# PF3D7_0527500 – Hsc70-interacting protein, Plasmodium falciparum

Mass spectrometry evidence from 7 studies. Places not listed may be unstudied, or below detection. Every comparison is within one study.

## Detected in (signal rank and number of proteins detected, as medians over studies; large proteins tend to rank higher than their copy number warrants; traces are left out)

• asexual blood stage (Plasmodium falciparum with Homo sapiens) [#290 of 5900 (1 study)]
• cultured cells [#250 of 3800 (2 studies, 200 to 310)]
• stage V gametocytes [#220 of 2300 (1 study)]
• gametocytes [#330 of 4300 (1 study)]
• cultured cells (Plasmodium falciparum with Homo sapiens) [#750 of 2500 (1 study)]

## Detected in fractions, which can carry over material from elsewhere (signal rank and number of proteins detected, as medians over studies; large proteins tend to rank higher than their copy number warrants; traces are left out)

• gametocytes, 45-60% sucrose fraction [#63 of 1700 (1 study)]
• gametocytes, 35-45% sucrose fraction [#150 of 1700 (1 study)]
• gametocytes, 25-35% sucrose fraction [#180 of 1600 (1 study)]

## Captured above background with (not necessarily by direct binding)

• anti-HA immunoprecipitates from Plasmodium falciparum DiCre clone II3 parasites in human erythrocytes at 16 h post-invasion; PfAP2-P-3HA pull-down vs control pull-down: quantified only in PfAP2-P-3HA IP (n=3)